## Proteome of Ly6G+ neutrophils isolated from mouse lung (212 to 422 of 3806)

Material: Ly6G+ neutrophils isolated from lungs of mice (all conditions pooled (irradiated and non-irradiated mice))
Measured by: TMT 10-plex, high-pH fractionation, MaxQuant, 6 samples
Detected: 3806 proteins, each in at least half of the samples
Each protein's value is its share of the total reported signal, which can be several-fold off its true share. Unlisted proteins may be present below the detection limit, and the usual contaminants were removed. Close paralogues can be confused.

Npepps: 0.069%; Niban1: 0.069%; Sdha: 0.069%; Por: 0.068%; Hexb: 0.068%; Calm3/Calm2/Calm1/…: 0.068%; Mtx2: 0.068%; Adpgk: 0.067%.
Lasp1: 0.067%; Des: 0.066%; Esyt1: 0.066%; Coro7: 0.066%; Rab6a/Rab6b: 0.066%; Rpn1: 0.066%; Rab7a: 0.066%; Olfm4: 0.065%.
Pdcd6ip: 0.065%; Hyou1: 0.065%; Actn4: 0.065%; Rbmxl1: 0.064%; Rab8a: 0.064%; Pnkp: 0.063%; Prg2: 0.063%; Atp6v1a: 0.063%.
H1-2: 0.063%; Hnrnpab: 0.062%; Ace: 0.062%; Dnm2: 0.062%; Syk: 0.062%; Coro1b: 0.062%; Il16: 0.061%; Krt7: 0.061%.
Pdia6: 0.061%; Rdx: 0.061%; Ehd4: 0.061%; Psme1: 0.061%; Rps2: 0.061%; Cd36: 0.061%; Cs: 0.06%; Cavin1: 0.06%.
Anxa7: 0.06%; Xdh: 0.059%; Acat1: 0.059%; Selenbp1/Selenbp2: 0.059%; Ap2a2: 0.059%; Hk1: 0.059%; Lmnb2: 0.058%; Vasp: 0.058%.
Hnrnpr: 0.058%; Rhoa/Rhoc: 0.058%; Arhgdia: 0.058%; Cct8: 0.057%; Glud1: 0.057%; Ptprc: 0.057%; Ear1: 0.057%; Tuba4a: 0.057%.
Sun2: 0.057%; Cycs: 0.057%; Rack1: 0.056%; Atp2a3: 0.056%; S100a6: 0.055%; Lsp1: 0.055%; Coro1c: 0.055%; Sucla2: 0.055%.
Tubb5: 0.055%; Immt: 0.055%; Cct3: 0.054%; Ugp2: 0.054%; Rnpep: 0.054%; Etfa: 0.054%; Fmnl1: 0.054%; Nnt: 0.054%.
Rplp0: 0.053%; Ftl1: 0.053%; Capn1: 0.053%; Pabpc1: 0.053%; Cct4: 0.053%; Plbd1: 0.052%; Cndp2: 0.052%; Csrp1: 0.052%.
Tcp1: 0.052%; Rnh1: 0.052%; Rpl23a: 0.052%; Nono: 0.052%; Rsu1: 0.052%; Cat: 0.052%; Etfb: 0.052%; Elmo1: 0.052%.
Pnp: 0.051%; Ahcy: 0.051%; Rps15a: 0.051%; Ppp1ca: 0.051%; Cct5: 0.05%; Flii: 0.05%; Stmn1: 0.05%; Atp5po: 0.05%.
Dock2: 0.05%; Cct6a: 0.049%; Prtn3: 0.049%; Stk4: 0.049%; Acly: 0.049%; Snrnp200: 0.049%; Rpl12: 0.048%; Hnrnpl: 0.048%.
Psma6: 0.048%; Hnrnpa0: 0.048%; Hdgf: 0.048%; Ilk: 0.048%; Ctsc: 0.048%; Srsf1: 0.048%; Pgm1: 0.048%; Rac1/Rac3: 0.048%.
Pa2g4: 0.048%; Phb1: 0.048%; Acadl: 0.048%; Hnrnpul2: 0.048%; Atp6v1b2: 0.047%; Khsrp: 0.047%; Smc3: 0.047%; Prdx4: 0.047%.
Prpf8: 0.046%; Tmod3: 0.046%; Diaph1: 0.046%; Cbx3: 0.046%; Dpysl2: 0.046%; Pgls: 0.046%; Clta: 0.045%; Prx: 0.045%.
Sf3b3: 0.045%; Copa: 0.044%; S100a11: 0.044%; Rab2a/Rab2b: 0.044%; Capza1: 0.044%; Myl7: 0.044%; Ywhae: 0.044%; Dek: 0.044%.
Prkcd: 0.044%; Cyp2f2: 0.044%; Cox6b1: 0.044%; Pacsin2: 0.044%; Alox5: 0.043%; Atp5f1c: 0.043%; Arhgap45: 0.043%; Ptgr1: 0.043%.
Trim28: 0.043%; Ddost: 0.043%; F13a1: 0.043%; Ganab: 0.043%; Fasn: 0.043%; Cct2: 0.043%; Stk24: 0.043%; Skap2: 0.043%.
Dld: 0.043%; Nme2: 0.042%; Kpnb1: 0.042%; Rab27a: 0.042%; Padi4: 0.042%; Psma1: 0.042%; Ehd1: 0.042%; Cstdc4: 0.042%.
Fh: 0.041%; Pglyrp1: 0.041%; Rpl7: 0.041%; Sri: 0.041%; Abi1: 0.04%; Inpp5d: 0.04%; Ptbp1: 0.04%; Dok3: 0.04%.
Myo1b: 0.04%; Smarca5: 0.04%; Arsb: 0.04%; Twf2: 0.04%; Atp2a2: 0.04%; Ap1g1: 0.04%; Atp1a1: 0.04%; Thrap3: 0.04%.
Fbl: 0.039%; Apbb1ip: 0.039%; Copb2: 0.039%; Rps13: 0.039%; Eif5a: 0.039%; Cyb5a: 0.039%; Rhog: 0.039%; Pcbp1: 0.039%.
Hspa9: 0.039%; Rpl21: 0.039%; Ddx3x/D1Pas1: 0.039%; S100a13: 0.039%; Capns1: 0.039%; Vdac3: 0.038%; Hbb-b2: 0.038%; Dpp3: 0.038%.
Hnrnpul1: 0.038%; Hsd17b11: 0.038%; Arhgap25: 0.038%; Acaa2: 0.038%; Idh3a: 0.038%; Snx3: 0.037%; Akr1b1: 0.037%; Gm20425: 0.037%.
Eml2: 0.037%; Myl4: 0.037%; Atic: 0.037%; Rock1: 0.037%; Rpl6: 0.037%; Ywhab: 0.037%; Eef1b: 0.037%; Ostf1: 0.037%.
Lrp1: 0.037%; Gdi1: 0.037%; Thbs1: 0.036%.